## Gallus gallus IRF8 – Interferon regulatory factor 8

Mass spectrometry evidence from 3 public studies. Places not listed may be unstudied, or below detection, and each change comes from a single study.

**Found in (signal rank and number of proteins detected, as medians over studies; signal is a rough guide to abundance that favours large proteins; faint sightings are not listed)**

  DT40 cells; #1700 of 5100 (2 studies, 690 to 2800)
  bursa of Fabricius (Gallus gallus with Reticuloendotheliosis virus); #2500 of 5600 (1 study)

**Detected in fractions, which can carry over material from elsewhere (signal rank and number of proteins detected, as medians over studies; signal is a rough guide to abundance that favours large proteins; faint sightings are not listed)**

  DT40 cells, chromatin; #740 of 5700 (1 study)